KCNA2 – Potassium voltage-gated channel subfamily A member 2, Macaca mulatta

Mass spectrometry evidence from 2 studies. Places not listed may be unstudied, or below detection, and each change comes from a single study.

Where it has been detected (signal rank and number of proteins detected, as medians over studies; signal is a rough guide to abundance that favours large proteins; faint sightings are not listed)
• supramarginal gyrus | rank 1500 of 6200 (1 study)
• primary visual cortex | rank 800 of 1200 (1 study)
• superior temporal gyrus | rank 2500 of 6000 (1 study)
• hippocampus | rank 3200 of 5800 (1 study)
• frontal pole | rank 3300 of 6000 (1 study)
• hypothalamus | rank 3500 of 6100 (1 study)